# MTHFR2 Methylenetetrahydrofolate reductase (NADH) 2 in Arabidopsis thaliana

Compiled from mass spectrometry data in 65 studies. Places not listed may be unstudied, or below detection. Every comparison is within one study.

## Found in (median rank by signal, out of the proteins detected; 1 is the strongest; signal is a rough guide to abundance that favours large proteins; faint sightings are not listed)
- leaf epidermis	rank 250 of 3700 (1 study)
- leaf epidermis (Arabidopsis thaliana with Fusarium graminearum)	rank 290 of 3600 (1 study)
- root	rank 490 of 4800 (7 studies, 240 to 1200)
- cultured cells	rank 560 of 3500 (3 studies, 430 to 2400)
- whole plant	rank 700 of 4600 (5 studies, 460 to 2700)
- seedling	rank 650 of 3800 (19 studies, middle half 530 to 880)
- rosette	rank 590 of 3100 (4 studies, 160 to 1000)
- cell suspension culture	rank 750 of 4800 (1 study)
- seedling (Arabidopsis thaliana with Actinacidiphila cocklensis)	rank 550 of 2400 (1 study)
- seedling (Arabidopsis thaliana with Actinacidiphila bryophytorum)	rank 580 of 2400 (1 study)
- leaf	rank 670 of 2600 (14 studies, middle half 530 to 910)
- shoot	rank 890 of 4400 (5 studies, 530 to 1500)
- leaf trichomes	rank 580 of 940 (1 study)
- seed	rank 2200 of 7800 (1 study)
- embryo	rank 1100 of 1900 (1 study)
- dry seed	rank 1600 of 2800 (1 study)
- mature pollen	rank 2000 of 3700 (1 study)

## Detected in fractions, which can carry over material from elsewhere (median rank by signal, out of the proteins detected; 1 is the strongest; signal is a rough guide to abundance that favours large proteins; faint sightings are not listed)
- hypocotyl, cytosol	rank 190 of 2900 (1 study)
- cotyledon, soluble fraction	rank 450 of 1800 (1 study)
- leaf, membranes	rank 700 of 2600 (1 study)
- cell suspension culture, soluble fraction	rank 1100 of 6000 (1 study)

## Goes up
- nitrogen starvation vs control with nitrogen [Arabidopsis thaliana Col-0 plants]: 2.1x (n=4)
- nitrogen starvation vs control with nitrogen, in atg5 knockout [Arabidopsis thaliana plants]: 2x (n=4)
- nitrogen starvation vs control with nitrogen, in atg7 knockout [Arabidopsis thaliana plants]: 1.6x (n=4)
- nitrogen starvation vs control with nitrogen, in atg8 nine-gene mutant [Arabidopsis thaliana plants]: 1.5x (n=4)

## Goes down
- Cvi-0 vs Col-0, imbibed seeds, monosomal fraction [seeds of Arabidopsis thaliana accession Cvi-0 vs seeds of Arabidopsis thaliana accession Col-0]: 2.3x (n=3)
- Cvi-0 vs Col-0, imbibed seeds, polysomal fraction [seeds of Arabidopsis thaliana accession Cvi-0 vs seeds of Arabidopsis thaliana accession Col-0]: 2x (n=3)
- rof1 rof2 double mutant vs wild type, both after heat acclimation at 37 °C [rof1 rof2 double mutant Arabidopsis thaliana seedlings vs wild-type Arabidopsis thaliana seedlings]: 1.8x (n=3)
- var1-1 mutant vs wild type, under cold stress at 12 °C [whole Arabidopsis thaliana plants]: 1.6x (n=3)

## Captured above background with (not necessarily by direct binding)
- BIN2-YFP-TurboID vs YFP-YFP-TurboID proximity labeling [transgenic Arabidopsis thaliana seedlings expressing TurboID fusions, grown 16 days on 14N or 15N medium]: 3.6x (n=2)
- PNET1-TurboID pull-down vs wild type [streptavidin pull-downs of biotinylated proteins from 4-day-old Arabidopsis thaliana seedlings]: quantified only in PNET1-TurboID (n=2)